## FTN_1158 (Methyltransferase), Francisella tularensis

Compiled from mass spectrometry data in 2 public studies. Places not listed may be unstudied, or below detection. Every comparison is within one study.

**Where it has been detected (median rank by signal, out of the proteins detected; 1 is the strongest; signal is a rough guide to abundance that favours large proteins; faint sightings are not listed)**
- cultured cells — #440 of 1300 (1 study)

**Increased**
- membrane-enriched fraction of Francisella tularensis subsp. novicida U112 cultures | lpxD1 null mutant vs wild type, both at 18 °C | 1.9-fold (n=3)
- membrane-enriched fraction of Francisella tularensis subsp. novicida U112 cultures | lpxD1 null mutant vs wild type, both at 21 °C | 2.3-fold (n=3)